CAPN7 – Calpain 7 in Gallus gallus [A0A1D5NVC3]

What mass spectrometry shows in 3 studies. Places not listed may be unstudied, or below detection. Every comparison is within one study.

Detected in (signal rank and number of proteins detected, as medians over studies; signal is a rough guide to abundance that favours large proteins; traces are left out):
- bursa of Fabricius (Gallus gallus with Reticuloendotheliosis virus)  rank 3000 of 5600 (1 study)
- DT40 cells  rank 3600 of 6100 (1 study)

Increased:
- chondrogenic micromass cultures from chicken embryonic limb bud chondroprogenitor cells | day 6 vs day 1 of chondrogenic culture | 2.2x (n=3)